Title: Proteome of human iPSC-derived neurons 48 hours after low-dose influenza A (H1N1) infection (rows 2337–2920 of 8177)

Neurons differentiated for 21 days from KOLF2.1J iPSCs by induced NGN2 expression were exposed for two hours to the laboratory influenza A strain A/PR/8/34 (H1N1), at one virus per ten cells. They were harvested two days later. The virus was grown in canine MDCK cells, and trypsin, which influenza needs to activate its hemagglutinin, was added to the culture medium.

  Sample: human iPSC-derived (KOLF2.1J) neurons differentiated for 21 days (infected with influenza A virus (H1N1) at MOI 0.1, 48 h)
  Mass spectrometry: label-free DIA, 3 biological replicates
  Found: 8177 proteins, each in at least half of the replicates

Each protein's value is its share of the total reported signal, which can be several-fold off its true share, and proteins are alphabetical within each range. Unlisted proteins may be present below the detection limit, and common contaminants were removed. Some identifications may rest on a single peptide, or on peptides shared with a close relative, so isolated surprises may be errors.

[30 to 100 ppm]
Gene name	Accession
AARS2	Q5JTZ9
ABCB7	O75027
ACADSB	P45954
ACO1	P21399
ACTN2	P35609
ADAM10	O14672
ADAP1	O75689
ADGRL2	O95490
AGO4/AGO2/AGO1/…	Q9HCK5
AGRN	O00468
AHCYL1	O43865
ALG1	Q9BT22
ALG9	Q9H6U8
AMER2	Q8N7J2
ANK3	Q12955
ANKRD13A	Q8IZ07
ANKS1A	Q92625
AP3M2	P53677
AP3S2	P59780
APBA1/APBA2	Q02410
APPL1	Q9UKG1
ARFGAP1	Q8N6T3
ARHGEF12	Q9NZN5
ARID3B	Q8IVW6
ARIH2	O95376
ARL15	Q9NXU5
ARMCX2	Q7L311
ARMT1	Q9H993
ARRB2	P32121
ARSB	P15848
ARVCF	O00192
ASPSCR1	Q9BZE9
ASRGL1	Q7L266
ATG4B	Q9Y4P1
ATG7	O95352
ATP2B2	Q01814
ATPAF1	Q5TC12
ATXN3	P54252
ATXN7L3B	Q96GX2
B3GAT2/B3GAT3	Q9NPZ5
BABAM2	Q9NXR7
BAG1	Q99933
BAG5	Q9UL15
BANF1	O75531
BCAR1	P56945
BCKDHA	P12694
BCKDHB	P21953
BCL2L13	Q9BXK5
BLVRB	P30043
BPNT2	Q9NX62
C11orf54	Q9H0W9
C19orf12	Q9NSK7
C2CD4C	Q8TF44
CAMSAP3	Q9P1Y5
CARMIL2	Q6F5E8
CBARP	Q8N350
CC2D1A	Q6P1N0
CCAR1	Q8IX12
CCDC47	Q96A33
CCDC88A	Q3V6T2
CCNY	Q8ND76
CCZ1B/CCZ1	P86790
CD151	P48509
CD59	P13987
CELF4	Q9BZC1
CERS6	Q6ZMG9
CHAMP1	Q96JM3
CHCHD6	Q9BRQ6
CHID1	Q9BWS9
CHLSN	Q9BRJ6
CHMP3	Q9Y3E7
CHMP7	Q8WUX9
CLGN	O14967
CLINT1	Q14677
CLPB	Q9H078
CLPTM1L	Q96KA5
CLTA	P09496
CLVS2	Q5SYC1
CNPY2	Q9Y2B0
CNTNAP2	Q9UHC6
CNTNAP5	Q8WYK1
COG6	Q9Y2V7
COX5A	P20674
COX7A2L	O14548
CPEB4	Q17RY0
CPSF3	Q9UKF6
CRBN	Q96SW2
CRTC1	Q6UUV9
CSRP1	P21291
CTSC	P53634
DAPK1	P53355
DBI	P07108
DBT	P11182
DDX18	Q9NVP1
DDX21	Q9NR30
DDX46	Q7L014
DIS3	Q9Y2L1
DNAJB5	O75953
DNAJC13	O75165
DNAJC19	Q96DA6
DNPH1	O43598
DOCK11	Q5JSL3
DOCK3	Q8IZD9
DPCD	Q9BVM2
DRG1	Q9Y295
DRG2	P55039
DYRK1A/DYRK1B	Q13627
EDF1	O60869
EEFSEC	P57772
EFHD2	Q96C19
EFL1	Q7Z2Z2
EIF1B/EIF1	O60739
EIF2A	Q9BY44
EIF2AK2	P19525
EIF2B2	P49770
EIF4E2	O60573
ELOVL5	Q9NYP7
ELP1	O95163
EMC2	Q15006
EMD	P50402
ENO3	P13929
EPS15L1	Q9UBC2
ERAP1	Q9NZ08
ERLIN1	O75477
EVL	Q9UI08
EXOC1	Q9NV70
EXOC6B	Q9Y2D4
EXOC8	Q8IYI6
FAAH	O00519
FAHD2A/FAHD2B	Q96GK7
FAM117B	Q6P1L5
FAM120B	Q96EK7
FAM3C	Q92520
FBXO22	Q8NEZ5
FBXO44	Q9H4M3
FDXR	P22570
FIP1L1	Q6UN15
FN3KRP	Q9HA64
FNTB	P49356
FRY	Q5TBA9
FYTTD1	Q96QD9
GABRA3	P34903
GALK1	P51570
GALNT2	Q10471
GBA1	P04062
GBE1	Q04446
GCLC	P48506
GET1	O00258
GFOD1	Q9NXC2
GFPT1	Q06210
GGA3	Q9NZ52
GLMN	Q92990
GMPPA	Q96IJ6
GNG3	P63215
GOLGA2	Q08379
GOLGA7B	Q2TAP0
GORASP2	Q9H8Y8
GPC6	Q9Y625
GPM6A	P51674
GRM2	Q14416
GSN	P06396
HABP4	Q5JVS0
HBS1L	Q9Y450
HIP1R	O75146
HMGN2/HMGN4	P05204
HSD17B7	P56937
HSPBP1	Q9NZL4
HTATSF1	O43719
HTRA3/HTRA2	P83110
HTT	P42858
IDH3G	P51553
IER3IP1	Q9Y5U9
IFIT5	Q13325
IGBP1	P78318
IGFBPL1	Q8WX77
ILK	Q13418
ITGA7	Q13683
ITGA9	Q13797
ITM2B	Q9Y287
ITM2C	Q9NQX7
JAGN1	Q8N5M9
JPT1	Q9UK76
KATNB1	Q9BVA0
KBTBD6/KBTBD7	Q86V97
KIAA0513	O60268
KIF16B	Q96L93
KPNA1	P52294
KSR2/KSR1	Q6VAB6
LCLAT1	Q6UWP7
LDB1	Q86U70
LGMN	Q99538
LIG3	P49916
LIN7A	O14910
LMAN2L	Q9H0V9
LRPAP1	P30533
LRRC8A	Q8IWT6
LRRFIP1	Q32MZ4
LRRFIP2	Q9Y608
LSM1	O15116
LSM14A	Q8ND56
LSM7	Q9UK45
LYRM7	Q5U5X0
LYSMD1/LYSMD2	Q96S90
MAGI1	Q96QZ7
MAP4K5	Q9Y4K4
MAPK15	Q8TD08
MARCKSL1	P49006
MAT2B	Q9NZL9
MCCC2	Q9HCC0
MCM5	P33992
MCU	Q8NE86
MEST	Q5EB52
METAP2	P50579
MFGE8	Q08431
MFSD10	Q14728
MGST1	P10620
MICOS13	Q5XKP0
MINPP1	Q9UNW1
MPP3	Q13368
MPRIP	Q6WCQ1
MRPL14	Q6P1L8
MRPL18	Q9H0U6
MRPL34	Q9BQ48
MRPL38	Q96DV4
MRPL4	Q9BYD3
MRPL44	Q9H9J2
MRPL45	Q9BRJ2
MRPL46	Q9H2W6
MRPS10	P82664
MRPS14	O60783
MRPS2	Q9Y399
MRPS25	P82663
MRPS27	Q92552
MRPS33	Q9Y291
MRRF	Q96E11
MRTO4	Q9UKD2
MSH6	P52701
MT-ND5	P03915
MTA1	Q13330
MTA2	O94776
MTHFD2	P13995
MTMR7	Q9Y216
NAA10	P41227
NACAD	O15069
NAT10	Q9H0A0
NBAS	A2RRP1
NCBP2	P52298
NDUFAB1	O14561
NDUFAF2	Q8N183
NDUFAF4	Q9P032
NDUFB7	P17568
NDUFS8	O00217
NECAB2	Q7Z6G3
NECTIN2	Q92692
NF1	P21359
NHP2	Q9NX24
NIPSNAP3B/NIPSNAP3A	Q9BS92
NISCH	Q9Y2I1
NKIRAS2	Q9NYR9
NLGN4X/NLGN4Y	Q8N0W4
NQO2	P16083
NRCAM	Q92823
NT5C	Q8TCD5
NUDT16	Q96DE0
NUDT2	P50583
NUDT4B/NUDT4	A0A024RBG1
NUP107	P57740
NUP155	O75694
NUP205	Q92621
NXF1	Q9UBU9
OCIAD1	Q9NX40
OLFM1	Q99784
OSBPL11	Q9BXB4
OSBPL6	Q9BZF3
OSGEP	Q9NPF4
OXA1L	Q15070
OXR1	Q8N573
PACS2	Q86VP3
PALLD	Q8WX93
PALM	O75781
PARD6B/PARD6G	Q9BYG5
PC	P11498
PCDH1	Q08174
PCDHA3/PCDHA7/PCDHA6/…	Q9Y5H8
PCDHB3/PCDHB2	Q9Y5E6
PCDHGB6	Q9Y5F9
PCNP	Q8WW12
PCSK1	P29120
PDE10A	Q9Y233
PDE1B	Q01064
PDE4B	Q07343
PDHX	O00330
PDK1	Q15118
PDPK1	O15530
PDPR	Q8NCN5
PDXDC2P/PDXDC1	Q6P474
PELO	Q9BRX2
PEX5L	Q8IYB4
PFDN1	O60925
PGAM2	P15259
PGAP1	Q75T13
PGM3	O95394
PI4K2A	Q9BTU6
PICK1	Q9NRD5
PIGK	Q92643
PIGU	Q9H490
PIK3C2B	O00750
PIP4K2A	P48426
PIP4P2	Q8N4L2
PITPNB	P48739
PLA2G15	Q8NCC3
PLCD1	P51178
PLCL2	Q9UPR0
PLEKHA5	Q9HAU0
PLEKHD1	A6NEE1
PLXNA3	P51805
PLXNB1	O43157
PNPLA8	Q9NP80
PPFIA2	O75334
PPIF	P30405
PPIG	Q13427
PPM1F	P49593
PPM1L	Q5SGD2
PPP1R1A	Q13522
PPP3R1	P63098
PPP4R1	Q8TF05
PPP6C	O00743
PRCP	P42785
PRKAR1A	P10644
PRMT2	P55345
PRPSAP1	Q14558
PRRT2	Q7Z6L0
PRTFDC1	Q9NRG1
PRXL2B	Q8TBF2
PSMD10	O75832
PSPH	P78330
PTEN	P60484
PTK2	Q05397
PTS	Q03393
PWP1	Q13610
PXN	P49023
PYCR2	Q96C36
QTRT1	Q9BXR0
R3HCC1	Q9Y3T6
RAB30	Q15771
RAB4B	P61018
RAI14	Q9P0K7
RALBP1	Q15311
RALGAPA1	Q6GYQ0
RAP1GAP2	Q684P5
RAP2B	P61225
RAPGEF1	Q13905
RAPGEF3/RAPGEF4	O95398
RAPGEF6	Q8TEU7
RECQL	P46063
REPS1	Q96D71
RFK	Q969G6
RHOT2	Q8IXI1
RIMS2	Q9UQ26
RIMS3	Q9UJD0
RMC1	Q96DM3
RMDN1	Q96DB5
RMDN3	Q96TC7
RMND1	Q9NWS8
RNF214	Q8ND24
RPA3	P35244
RPL37AP8/RPL37A	A6NKH3
RPRD1A	Q96P16
RPRD1B	Q9NQG5
RPS6KB1	P23443
RRAGC	Q9HB90
RRM1	P23921
RTL8B/RTL8A/RTL8C	Q17RB0
RUNDC3B	Q96NL0
SAMD14	Q8IZD0
SARS2	Q9NP81
SCAMP3	O14828
SCAMP4	Q969E2
SCRIB	Q14160
SCRN3	Q0VDG4
SCYL1	Q96KG9
SDF2	Q99470
SDR39U1	Q9NRG7
SEC23IP	Q9Y6Y8
SEC62	Q99442
SELENOT	P62341
SEPTIN8	Q92599
SF3A3	Q12874
SKIC2	Q15477
SLC12A5	Q9H2X9
SLC25A20	O43772
SLC38A1	Q9H2H9
SLC39A10	Q9ULF5
SLC5A7	Q9GZV3
SLC7A6	Q92536
SLC8A1	P32418
SLC8A2	Q9UPR5
SLC9A6	Q92581
SMAD4	Q13485
SMARCD1	Q96GM5
SNRNP27	Q8WVK2
SNX9	Q9Y5X1
SON	P18583
SORBS2	O94875
SORCS2	Q96PQ0
SORT1	Q99523
SPCS1	Q9Y6A9
SPG7	Q9UQ90
SPOCK2	Q92563
SQLE	Q14534
SRGAP1/SRGAP2B	Q7Z6B7
SRPK2	P78362
SRPRA	P08240
SRSF12	Q8WXF0
SSR3	Q9UNL2
STK24/STK26	Q9Y6E0
STK32C	Q86UX6
STRN	O43815
SULF2	Q8IWU5
SUOX	P51687
SUPV3L1	Q8IYB8
SVBP	Q8N300
SVOP	Q8N4V2
SYN3	O14994
TACO1	Q9BSH4
TAF15	Q92804
TAOK2/TAOK1	Q9UL54
TBC1D13	Q9NVG8
TBC1D17	Q9HA65
TBC1D9B	Q66K14
TBCEL	Q5QJ74
TBRG4	Q969Z0
TCF25	Q9BQ70
TCP11L1	Q9NUJ3
TDRKH	Q9Y2W6
TECTA	O75443
THEM6	Q8WUY1
TIA1	P31483
TJP1	Q07157
TKFC	Q3LXA3
TLE3/TLE2/TLE1/…	Q04726
TMEM128	Q5BJH2
TMEM132E	Q6IEE7
TMEM178B	H3BS89
TMEM205	Q6UW68
TMEM70	Q9BUB7
TMLHE	Q9NVH6
TMSB4X	P62328
TMX3	Q96JJ7
TNIK	Q9UKE5
TOM1	O60784
TOM1L2	Q6ZVM7
TOMM40L	Q969M1
TOR1AIP1	Q5JTV8
TP53I3	Q53FA7
TPD52L1	Q16890
TPR	P12270
TRAPPC2B/TRAPPC2	P0DI82
TRAPPC2L	Q9UL33
TRAPPC3	O43617
TRAPPC9	Q96Q05
TRIM36	Q9NQ86
TRMT112	Q9UI30
TSC2	P49815
TSPAN31/TSPAN13	Q12999
TTC9	Q92623
TTYH3	Q9C0H2
TXNL4A	P83876
U2SURP	O15042
UBE2G1	P62253
UBE2L6	O14933
UBP1	Q9NZI7
UBXN6	Q9BZV1
UCHL3	P15374
UGDH	O60701
UNC13B	O14795
UNC5C	O95185
UPF2	Q9HAU5
UQCC1	Q9NVA1
USP12	O75317
USP32	Q8NFA0
USP47	Q96K76
VAV3	Q9UKW4
VGF	O15240
VKORC1	Q9BQB6
VMA21	Q3ZAQ7
VPS13A	Q96RL7
VPS13C	Q709C8
VPS33B	Q9H267
VPS50	Q96JG6
VPS53	Q5VIR6
VPS8	Q8N3P4
WASF3	Q9UPY6
WASHC4	Q2M389
WASL	O00401
WBP11	Q9Y2W2
WDFY1	Q8IWB7
WDFY3	Q8IZQ1
WDR13	Q9H1Z4
WDR20	Q8TBZ3
WDR26	Q9H7D7
WDR44	Q5JSH3
XKR7	Q5GH72
XRN2	Q9H0D6
YLPM1	P49750
ZC3H15	Q8WU90
ZFR	Q96KR1
ZFYVE1	Q9HBF4
ZNF638	Q14966

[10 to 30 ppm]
Symbol	Accession
ABCF2	Q9UG63
ADGB	Q8N7X0
ALAD	P13716
ARMC8	Q8IUR7
BAZ1B	Q9UIG0
CCDC22	O60826
CCDC92	Q53HC0
CERS1	P27544
CHML	P26374
CNOT3	O75175
CNTN5	O94779
COA7	Q96BR5
COPS7A	Q9UBW8
CPSF1	Q10570
CUL4A	Q13619
DCUN1D2/DCUN1D1	Q6PH85
EFR3B	Q9Y2G0
EPPK1	P58107
EXD2	Q9NVH0
FBXL16	Q8N461
GABBR1	Q9UBS5
GGT7	Q9UJ14
GRSF1	Q12849
GRWD1	Q9BQ67
HDHD3	Q9BSH5
HEXA	P06865
IAH1	Q2TAA2
KLC4	Q9NSK0
KLHL42	Q9P2K6
MDGA1	Q8NFP4
MECR	Q9BV79
MICALL1	Q8N3F8
MMAB	Q96EY8
MRPL28	Q13084
MT-ND4	P03905
MTREX	P42285
NOL9	Q5SY16
NRM	Q8IXM6
NUP98	P52948
OPCML	Q14982
PDCD10	Q9BUL8
PFDN2	Q9UHV9
PI4KA	P42356
PIP4K2C	Q8TBX8
PLPP6	Q8IY26
POLR1C	O15160
PPP4C	P60510
PPP6R2	O75170
PRDX4	Q13162
PRKAA2	P54646
PRPF4	O43172
RPA2	P15927
RPLP2	P05387
RRP12	Q5JTH9
SDHC	Q99643
SEMA6D	Q8NFY4
SERINC3	Q13530
SGPL1	O95470
SHPRH	Q149N8
SNX17	Q15036
SPAG9	O60271
SPIRE1	Q08AE8
SYT3	Q9BQG1
TBCK	Q8TEA7
TBPL1	P62380
TIMM23B/TIMM23	Q5SRD1
TIMMDC1	Q9NPL8
TXLNA	P40222
TXNDC12	O95881
UBR1	Q8IWV7
UBTF	P17480
ULK3	Q6PHR2
USP39	Q53GS9
VPS52	Q8N1B4
ZNF326	Q5BKZ1